PLEOSDRAFT_175834, PKS_ER domain-containing protein, Pleurotus ostreatus [A0A067NU07]

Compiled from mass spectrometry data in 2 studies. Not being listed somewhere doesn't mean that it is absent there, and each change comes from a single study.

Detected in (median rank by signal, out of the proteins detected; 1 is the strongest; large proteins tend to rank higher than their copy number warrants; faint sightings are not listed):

- cultured cells	no. 710 of 3500 (2 studies, 700 to 720)

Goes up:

- Pleurotus ostreatus mycelium grown in submerged culture; xylose only vs glucose only as carbon source: 1.7× (n=2)
- Pleurotus ostreatus mycelium grown in submerged culture; 30% glucose/70% xylose vs glucose only as carbon source: 1.6× (n=2)